Title: TG 18:2_34:1

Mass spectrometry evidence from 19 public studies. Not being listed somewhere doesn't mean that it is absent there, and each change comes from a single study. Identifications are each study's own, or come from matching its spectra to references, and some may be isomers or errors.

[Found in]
* blood plasma (Homo sapiens): 4 studies
* liver (Mus musculus): 2 studies
* blood serum (Bos taurus): 1 study
* melanoma xenograft tumor (Homo sapiens with Mus musculus): 1 study
* blood serum (Homo sapiens): 1 study
* adipose stem cells (Homo sapiens): 1 study
* umbilical cord blood plasma (Homo sapiens): 1 study
* MCF-7 cells (Homo sapiens): 1 study
* T-47D cells (Homo sapiens): 1 study
* feces (Homo sapiens): 1 study
* A549 cells (Homo sapiens): 1 study
* T3M4 cells (Homo sapiens): 1 study
* bone marrow-derived macrophages (Mus musculus): 1 study
* liver tumor (Mus musculus): 1 study
* blood plasma (Mus musculus): 1 study
* white adipose tissue (Myotis lucifugus): 1 study
* liver (Rattus norvegicus): 1 study

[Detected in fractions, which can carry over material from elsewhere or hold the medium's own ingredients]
* SH-SY5Y cells, endolysosomes (Homo sapiens): 1 study

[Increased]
* plasma of mice bearing A375 human melanoma xenografts; long-chain triglyceride ketogenic diet vs control diet: 2.2x (n=11)
* plasma of mice bearing A375 human melanoma xenografts; LCT-MCT ketogenic diet vs control diet: 1.6x (n=10)
* plasma of mice bearing WM3000 human melanoma xenografts; long-chain triglyceride ketogenic diet vs control diet: 2.6x (n=12)
* plasma of mice bearing WM3000 human melanoma xenografts; LCT-MCT ketogenic diet vs control diet: 2x (n=12)
* plasma of mice bearing WM47 human melanoma xenografts; long-chain triglyceride ketogenic diet vs control diet: 1.8x (n=7)
* bone marrow-derived macrophages from male C57BL/6J mice; acetylated LDL preload vs untreated: 92x (n=4)
* bone marrow-derived macrophages from male C57BL/6J mice; TLR2 ligand (48 h) vs untreated: 1.9x (n=4)
* bone marrow-derived macrophages from male C57BL/6J mice; TLR3 ligand (48 h) vs untreated: 24x (n=4)
* bone marrow-derived macrophages from male C57BL/6J mice; TLR4 ligand (48 h) vs untreated: 56x (n=4); this study has 7 more such comparisons
* bone marrow-derived macrophages differentiated in culture from C57BL/6J mice; TLR3 ligand (24 h) vs untreated: 2.3x (n=4)
* bone marrow-derived macrophages differentiated in culture from C57BL/6J mice; TLR4 ligand (24 h) vs untreated: 1.6x (n=4)
* bone marrow-derived macrophages differentiated in culture from C57BL/6J mice; TLR2 ligand (48 h) vs untreated: 2x (n=4)
* bone marrow-derived macrophages differentiated in culture from C57BL/6J mice; TLR3 ligand (48 h) vs untreated: 17x (n=4); this study has 3 more such comparisons
* bone marrow-derived macrophages from C57BL/6J mice; TLR2 ligand (48 h) vs untreated, wild type: 2.5x (n=4)
* bone marrow-derived macrophages from C57BL/6J mice; TLR3 ligand (48 h) vs untreated, wild type: 9.6x (n=3)
* bone marrow-derived macrophages from C57BL/6J mice; TLR4 ligand (48 h) vs untreated, wild type: 11x (n=4)
* bone marrow-derived macrophages from C57BL/6J mice; TLR2 ligand (48 h) vs untreated, TRIF knockout: 2.1x (n=4); this study has 2 more such comparisons
* bone marrow-derived macrophages from C57BL/6J mice; TLR2 ligand (48 h) vs untreated: 2.1x (n=4)
* bone marrow-derived macrophages from C57BL/6J mice; TLR3 ligand (48 h) vs untreated: 23x (n=4)
* bone marrow-derived macrophages from C57BL/6J mice; TLR4 ligand (48 h) vs untreated: 12x (n=4)
* bone marrow-derived macrophages from C57BL/6J mice; TLR7 ligand (48 h) vs untreated: 7.2x (n=4); this study has 2 more such comparisons
* bone marrow-derived macrophages from C57BL/6J mice, wild-type; interferon-gamma vs untreated: 2x (n=4)
* bone marrow-derived macrophages from C57BL/6J mice, wild-type; TLR3 ligand vs untreated: 6.3x (n=4)
* bone marrow-derived macrophages from C57BL/6J mice, wild-type; TLR4 ligand vs untreated: 3.1x (n=4)
* bone marrow-derived macrophages from C57BL/6J mice, wild-type; TLR4 ligand plus interferon-gamma vs untreated: 16x (n=4); this study has 3 more such comparisons
* liver of adult male C57BL/6N mice; high fat diet vs control diet, both PBS injected: 5.6x (n=4)
* human MCF-7 breast cancer cells; giredestrant (7 days) vs DMSO: 2.7x (n=4)
* human MCF-7 breast cancer cells; giredestrant (14 days) vs DMSO: 1.5x (n=4)
* human MCF-7 breast cancer cells; giredestrant (1 nM, 7 days) vs DMSO: 2.4x (n=4)
* human MCF-7 breast cancer cells; palbociclib (200 nM, 7 days) vs DMSO: 2x (n=4)
* human MCF-7 breast cancer cells; giredestrant plus palbociclib (7 days) vs DMSO: 5.5x (n=4)
* A375 human melanoma xenograft tumors in mice; long-chain triglyceride ketogenic diet vs control diet: 1.5x (n=12)